== BT_2505, GntR family transcriptional regulator in Bacteroides thetaiotaomicron [Q8A4U2] ==

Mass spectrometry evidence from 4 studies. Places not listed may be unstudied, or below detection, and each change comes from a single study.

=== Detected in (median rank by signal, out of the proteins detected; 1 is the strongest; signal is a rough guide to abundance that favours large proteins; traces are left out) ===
- cultured cells (Bacteroides thetaiotaomicron with Agathobacter rectalis): #400 of 2000 (1 study)
- cultured cells: #1100 of 1900 (4 studies, 430 to 1300)

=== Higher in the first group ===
- Bacteroides thetaiotaomicron VPI-5482 cultures in minimal medium | egg-white protein vs glucose as sole carbon source | 2.2× (n=3)
- Bacteroides thetaiotaomicron VPI-5482 cultures in minimal medium | mucin vs glucose as sole carbon source | 2.2× (n=3)
- Bacteroides thetaiotaomicron VPI-5482 cultures in minimal medium | soy protein vs glucose as sole carbon source | 1.9× (n=3)